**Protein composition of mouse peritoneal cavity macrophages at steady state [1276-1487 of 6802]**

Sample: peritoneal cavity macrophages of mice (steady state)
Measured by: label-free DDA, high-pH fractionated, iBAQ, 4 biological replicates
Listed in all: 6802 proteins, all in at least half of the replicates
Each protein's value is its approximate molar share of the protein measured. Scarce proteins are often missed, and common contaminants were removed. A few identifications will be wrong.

| rank | gene | description | abundance (ppm) |
| --- | --- | --- | --- |
| 1276 | Nras | GTPase NRas | 84 |
| 1277 | Matr3 | Matrin-3 | 84 |
| 1278 | App | Amyloid-beta precursor protein | 84 |
| 1279 | Sacm1l | Phosphatidylinositol-3-phosphatase SAC1 | 84 |
| 1280 | Aifm2 | Ferroptosis suppressor protein 1 | 84 |
| 1281 | Hars1 | Histidine--tRNA ligase, cytoplasmic | 84 |
| 1282 | Ap3b1 | AP-3 complex subunit beta-1 | 84 |
| 1283 | Pycr3 | Pyrroline-5-carboxylate reductase 3 | 83 |
| 1284 | Vps4b | Vacuolar protein sorting-associated protein 4B | 83 |
| 1285 | G3bp1 | Ras GTPase-activating protein-binding protein 1 | 83 |
| 1286 | Usp5 | Ubiquitin carboxyl-terminal hydrolase 5 | 83 |
| 1287 | Abraxas2 | BRISC complex subunit Abraxas 2 | 83 |
| 1288 | Ear6 | Ear6 protein | 83 |
| 1289 | Bub3 | Mitotic checkpoint protein BUB3 | 83 |
| 1290 | Was | Actin nucleation-promoting factor WAS | 83 |
| 1291 | Ankfy1 | Rabankyrin-5 | 82 |
| 1292 | Psmd9 | 26S proteasome non-ATPase regulatory subunit 9 | 82 |
| 1293 | Cstb | Cystatin-B | 82 |
| 1294 | Psmd5 | 26S proteasome non-ATPase regulatory subunit 5 | 82 |
| 1295 | Glrx5 | Glutaredoxin-related protein 5, mitochondrial | 82 |
| 1296 | Dpp4 | Dipeptidyl peptidase 4 | 82 |
| 1297 | Ppid | Peptidyl-prolyl cis-trans isomerase D | 82 |
| 1298 | Gls | Glutaminase kidney isoform, mitochondrial | 82 |
| 1299 | Aldh6a1 | Methylmalonate-semialdehyde/malonate-semialdehyde dehydrogenase [acylating], mitochondrial | 82 |
| 1300 | Adsl | Adenylosuccinate lyase | 82 |
| 1301 | Acot9 | Acyl-coenzyme A thioesterase 9, mitochondrial | 82 |
| 1302 | Naxd | ATP-dependent (S)-NAD(P)H-hydrate dehydratase | 81 |
| 1303 | Dguok | Deoxyguanosine kinase, mitochondrial | 81 |
| 1304 | Ykt6 | Synaptobrevin homolog YKT6 | 81 |
| 1305 | Lamtor2 | Ragulator complex protein LAMTOR2 | 81 |
| 1306 | Psmd12 | 26S proteasome non-ATPase regulatory subunit 12 | 81 |
| 1307 | Slc25a1 | Tricarboxylate transport protein, mitochondrial | 81 |
| 1308 | Bin1 | Myc box-dependent-interacting protein 1 | 81 |
| 1309 | Cd84 | SLAM family member 5 | 81 |
| 1310 | Get3 | ATPase GET3 | 81 |
| 1311 | Farsa | Phenylalanine--tRNA ligase alpha subunit | 81 |
| 1312 | Tmx3 | Protein disulfide-isomerase TMX3 | 81 |
| 1313 | Ier3ip1 | Immediate early response 3-interacting protein 1 | 81 |
| 1314 | Ptpn1 | Tyrosine-protein phosphatase non-receptor type 1 | 81 |
| 1315 | Ddb1 | DNA damage-binding protein 1 | 81 |
| 1316 | Klc1 | Kinesin light chain 1 | 81 |
| 1317 | Magt1 | Dolichyl-diphosphooligosaccharide--protein glycosyltransferase subunit MAGT1 | 80 |
| 1318 | Ndufs7 | NADH dehydrogenase [ubiquinone] iron-sulfur protein 7, mitochondrial | 80 |
| 1319 | Srp9 | Signal recognition particle 9 kDa protein | 80 |
| 1320 | Arpc5l | Actin-related protein 2/3 complex subunit 5-like protein | 80 |
| 1321 | Ddi2 | Protein DDI1 homolog 2 | 80 |
| 1322 | Dr1 | Protein Dr1 | 80 |
| 1323 | Ndufb9 | NADH dehydrogenase [ubiquinone] 1 beta subcomplex subunit 9 | 80 |
| 1324 | Txnrd1 | Thioredoxin reductase 1, cytoplasmic | 80 |
| 1325 | Atp6v0a1 | V-type proton ATPase 116 kDa subunit a 1 | 80 |
| 1326 | Tmem43 | Transmembrane protein 43 | 79 |
| 1327 | Txn2 | Thioredoxin, mitochondrial | 79 |
| 1328 | Nup62 | Nuclear pore glycoprotein p62 | 79 |
| 1329 | Ap1g1 | AP-1 complex subunit gamma-1 | 79 |
| 1330 | Ttr | Transthyretin | 79 |
| 1331 | Tomm40 | Mitochondrial import receptor subunit TOM40 homolog | 79 |
| 1332 | Nck1 | SH2/SH3 adapter protein Nck1 | 79 |
| 1333 | Pcca | Propionyl-CoA carboxylase alpha chain, mitochondrial | 79 |
| 1334 | Eif3h | Eukaryotic translation initiation factor 3 subunit H | 79 |
| 1335 | Map2k7 | Dual specificity mitogen-activated protein kinase kinase 7 | 78 |
| 1336 | Cenpv | Centromere protein V | 78 |
| 1337 | Tpp2 | Tripeptidyl-peptidase 2 | 78 |
| 1338 | Txndc12 | Thioredoxin domain-containing protein 12 | 78 |
| 1339 | Ola1 | Obg-like ATPase 1 | 78 |
| 1340 | Map2k2 | Dual specificity mitogen-activated protein kinase kinase 2 | 78 |
| 1341 | Grhpr | Glyoxylate reductase/hydroxypyruvate reductase | 78 |
| 1342 | Eif3m | Eukaryotic translation initiation factor 3 subunit M | 77 |
| 1343 | Nfu1 | NFU1 iron-sulfur cluster scaffold homolog, mitochondrial | 77 |
| 1344 | Tnpo1 | Transportin-1 | 77 |
| 1345 | Sbds | Ribosome maturation protein SBDS | 77 |
| 1346 | Pgrmc1 | Membrane-associated progesterone receptor component 1 | 77 |
| 1347 | Ccdc93 | Coiled-coil domain-containing protein 93 | 77 |
| 1348 | Hip1 | Huntingtin-interacting protein 1 | 77 |
| 1349 | Fgr | Tyrosine-protein kinase Fgr | 77 |
| 1350 | Xpo1 | Exportin-1 | 77 |
| 1351 | Arl1 | ADP-ribosylation factor-like protein 1 | 77 |
| 1352 | Nceh1 | Neutral cholesterol ester hydrolase 1 | 77 |
| 1353 | Casp8 | Caspase-8 | 77 |
| 1354 | Gmpr2 | GMP reductase 2 | 77 |
| 1355 | Atp6v1c1 | V-type proton ATPase subunit C 1 | 77 |
| 1356 | Hk2 | Hexokinase-2 | 76 |
| 1357 | Acad9 | Complex I assembly factor ACAD9, mitochondrial | 76 |
| 1358 | Ociad1 | OCIA domain-containing protein 1 | 76 |
| 1359 | Gbp2b | Guanylate binding protein 1 | 76 |
| 1360 | Fhl3 | Four and a half LIM domains protein 3 | 76 |
| 1361 | Trappc5 | Trafficking protein particle complex subunit 5 | 76 |
| 1362 | Naglu | Alpha-N-acetylglucosaminidase | 76 |
| 1363 | Cmpk2 | UMP-CMP kinase 2, mitochondrial | 76 |
| 1364 | Ap1b1 | AP-1 complex subunit beta-1 | 76 |
| 1365 | Hmox1 | Heme oxygenase 1 | 76 |
| 1366 | Stoml2 | Stomatin-like protein 2, mitochondrial | 76 |
| 1367 | Srp72 | Signal recognition particle subunit SRP72 | 75 |
| 1368 | Snx9 | Sorting nexin-9 | 75 |
| 1369 | Grpel1 | GrpE protein homolog 1, mitochondrial | 75 |
| 1370 | Ampd3 | AMP deaminase 3 | 75 |
| 1371 | Cisd2 | CDGSH iron-sulfur domain-containing protein 2 | 75 |
| 1372 | Rdx | Radixin | 75 |
| 1373 | Marcksl1 | MARCKS-related protein | 75 |
| 1374 | Hibch | 3-hydroxyisobutyryl-CoA hydrolase, mitochondrial | 75 |
| 1375 | Plaur | Urokinase plasminogen activator surface receptor | 75 |
| 1376 | Hspa12a | Heat shock 70 kDa protein 12A | 75 |
| 1377 | Pycr2 | Pyrroline-5-carboxylate reductase 2 | 74 |
| 1378 | Dglucy | D-glutamate cyclase, mitochondrial | 74 |
| 1379 | Cyria | CYFIP-related Rac1 interactor A | 74 |
| 1380 | Dynll2 | Dynein light chain 2, cytoplasmic | 74 |
| 1381 | Rtn4 | Reticulon-4 | 74 |
| 1382 | Gdi1 | Rab GDP dissociation inhibitor alpha | 74 |
| 1383 | Gsdmd | Gasdermin-D | 74 |
| 1384 | Fkbp15 | FK506-binding protein 15 | 74 |
| 1385 | Rab35 | Ras-related protein Rab-35 | 74 |
| 1386 | Galk1 | Galactokinase | 74 |
| 1387 | Pla2g15 | Lysosomal phospholipase A and acyltransferase | 74 |
| 1388 | Myo1c | Unconventional myosin-Ic | 73 |
| 1389 | Ilf2 | Interleukin enhancer-binding factor 2 | 73 |
| 1390 | Rpl22l1 | Ribosomal protein eL22-like 1 | 73 |
| 1391 | Sf3b6 | Splicing factor 3B subunit 6 | 73 |
| 1392 | Uba2 | SUMO-activating enzyme subunit 2 | 73 |
| 1393 | Cpne1 | Copine-1 | 73 |
| 1394 | Colgalt1 | Procollagen galactosyltransferase 1 | 73 |
| 1395 | Rheb | GTP-binding protein Rheb | 73 |
| 1396 | Rtn3 | Reticulon-3 | 73 |
| 1397 | Tmcc1 | Transmembrane and coiled-coil domains protein 1 | 73 |
| 1398 | Vma21 | Vacuolar ATPase assembly integral membrane protein Vma21 | 73 |
| 1399 | Thop1 | Thimet oligopeptidase | 73 |
| 1400 | Abi1 | Abl interactor 1 | 73 |
| 1401 | Hmgcl | Hydroxymethylglutaryl-CoA lyase, mitochondrial | 73 |
| 1402 | Itpa | Inosine triphosphate pyrophosphatase | 72 |
| 1403 | Stk4 | Serine/threonine-protein kinase 4 | 72 |
| 1404 | Nit2 | Omega-amidase NIT2 | 72 |
| 1405 | Sf3b5 | Splicing factor 3B subunit 5 | 72 |
| 1406 | Ahcyl2 | Putative adenosylhomocysteinase 3 | 72 |
| 1407 | Cds2 | Phosphatidate cytidylyltransferase 2 | 72 |
| 1408 | Psme3 | Proteasome activator complex subunit 3 | 72 |
| 1409 | Hint2 | Adenosine 5'-monophosphoramidase HINT2 | 72 |
| 1410 | Tpp1 | Tripeptidyl-peptidase 1 | 72 |
| 1411 | Sephs1 | Selenide, water dikinase 1 | 72 |
| 1412 | Hsd17b8 | (3R)-3-hydroxyacyl-CoA dehydrogenase | 72 |
| 1413 | Uchl3/Uchl4 | Ubiquitin carboxyl-terminal hydrolase isozyme L3 | 72 |
| 1414 | Cops4 | COP9 signalosome complex subunit 4 | 72 |
| 1415 | Dnajc13 | DnaJ heat shock protein family (Hsp40) member C13 | 71 |
| 1416 | Tbcb | Tubulin-folding cofactor B | 71 |
| 1417 | Sh3gl1 | Endophilin-A2 | 71 |
| 1418 | Sdhc | Succinate dehydrogenase cytochrome b560 subunit, mitochondrial | 71 |
| 1419 | Ecpas | Proteasome adapter and scaffold protein ECM29 | 71 |
| 1420 | Galk2 | N-acetylgalactosamine kinase | 71 |
| 1421 | Cnp | 2',3'-cyclic-nucleotide 3'-phosphodiesterase | 71 |
| 1422 | Cbfb | Core-binding factor subunit beta | 71 |
| 1423 | Htra2 | Serine protease HTRA2, mitochondrial | 71 |
| 1424 | Preb | Guanine nucleotide-exchange factor SEC12 | 71 |
| 1425 | Ccl6 | C-C motif chemokine 6 | 71 |
| 1426 | Gpd1l | Glycerol-3-phosphate dehydrogenase 1-like protein | 70 |
| 1427 | Stx8 | Syntaxin-8 | 70 |
| 1428 | Cr1l | Complement component receptor 1-like protein | 70 |
| 1429 | Cbr4 | 3-oxoacyl-[acyl-carrier-protein] reductase | 70 |
| 1430 | Mars1 | Methionine--tRNA ligase, cytoplasmic | 70 |
| 1431 | Tmem205 | Transmembrane protein 205 | 70 |
| 1432 | Dok3 | Docking protein 3 | 70 |
| 1433 | Agfg1 | Arf-GAP domain and FG repeat-containing protein 1 | 70 |
| 1434 | Rbx1 | E3 ubiquitin-protein ligase RBX1 | 70 |
| 1435 | Pcnp | PEST proteolytic signal-containing nuclear protein | 70 |
| 1436 | Exosc6 | Exosome complex component MTR3 | 70 |
| 1437 | Csf1r | Macrophage colony-stimulating factor 1 receptor | 70 |
| 1438 | Sf3b1 | Splicing factor 3B subunit 1 | 70 |
| 1439 | Sigmar1 | Sigma non-opioid intracellular receptor 1 | 70 |
| 1440 | Nudcd2 | NudC domain-containing protein 2 | 70 |
| 1441 | Ap3d1 | AP-3 complex subunit delta-1 | 69 |
| 1442 | Myl3/Myl1 | Myosin light chain 3 | 69 |
| 1443 | Gpd2 | Glycerol-3-phosphate dehydrogenase, mitochondrial | 69 |
| 1444 | Gvin1 | GTPase, very large interferon inducible 1 | 69 |
| 1445 | Micos13 | MICOS complex subunit MIC13 | 69 |
| 1446 | Slc2a6 | Solute carrier family 2, facilitated glucose transporter member 6 | 69 |
| 1447 | Tor1aip1 | Torsin-1A-interacting protein 1 | 69 |
| 1448 | Sumo1 | Small ubiquitin-related modifier 1 | 69 |
| 1449 | Idh3g | Isocitrate dehydrogenase [NAD] subunit gamma 1, mitochondrial | 69 |
| 1450 | Impdh1 | Inosine-5'-monophosphate dehydrogenase 1 | 68 |
| 1451 | Commd3 | COMM domain-containing protein 3 | 68 |
| 1452 | Baiap2 | BAR/IMD domain-containing adapter protein 2 | 68 |
| 1453 | Stat3 | Signal transducer and activator of transcription 3 | 68 |
| 1454 | Crat | Carnitine O-acetyltransferase | 68 |
| 1455 | Maoa | Amine oxidase [flavin-containing] A | 68 |
| 1456 | Cab39 | Calcium-binding protein 39 | 68 |
| 1457 | Sash3 | SAM and SH3 domain-containing protein 3 | 67 |
| 1458 | Il16 | Pro-interleukin-16 | 67 |
| 1459 | Acsf2 | Medium-chain acyl-CoA ligase ACSF2, mitochondrial | 67 |
| 1460 | Trap1 | Heat shock protein 75 kDa, mitochondrial | 67 |
| 1461 | Commd10 | COMM domain-containing protein 10 | 67 |
| 1462 | Rragc | Ras-related GTP-binding protein C | 67 |
| 1463 | Ppp1cb | Serine/threonine-protein phosphatase PP1-beta catalytic subunit | 67 |
| 1464 | Fam98b | Protein FAM98B | 67 |
| 1465 | Dctn3 | Dynactin subunit 3 | 67 |
| 1466 | Chtop | Chromatin target of PRMT1 protein | 67 |
| 1467 | Nmi | N-myc-interactor | 66 |
| 1468 | Kpna3 | Importin subunit alpha-4 | 66 |
| 1469 | Rad23a | UV excision repair protein RAD23 homolog A | 66 |
| 1470 | Trappc6b | Trafficking protein particle complex subunit 6B | 66 |
| 1471 | Fkbp5 | Peptidyl-prolyl cis-trans isomerase FKBP5 | 66 |
| 1472 | Puf60 | Poly(U)-binding-splicing factor PUF60 | 66 |
| 1473 | Pabpn1 | Polyadenylate-binding protein 2 | 66 |
| 1474 | Lap3 | Cytosol aminopeptidase | 66 |
| 1475 | Tcof1 | Treacle protein | 66 |
| 1476 | Stat5b | Signal transducer and activator of transcription 5B | 66 |
| 1477 | Apmap | Adipocyte plasma membrane-associated protein | 66 |
| 1478 | Ide | Insulin-degrading enzyme | 65 |
| 1479 | Dcxr | L-xylulose reductase | 65 |
| 1480 | Pspc1 | Paraspeckle component 1 | 65 |
| 1481 | Pbdc1 | Protein PBDC1 | 65 |
| 1482 | Ubqln2 | Ubiquilin-2 | 65 |
| 1483 | Myg1 | MYG1 exonuclease | 65 |
| 1484 | Psmc4 | 26S proteasome regulatory subunit 6B | 65 |
| 1485 | Numa1 | Nuclear mitotic apparatus protein 1 | 65 |
| 1486 | Pfkp | ATP-dependent 6-phosphofructokinase, platelet type | 65 |
| 1487 | Ppa1 | Inorganic pyrophosphatase | 65 |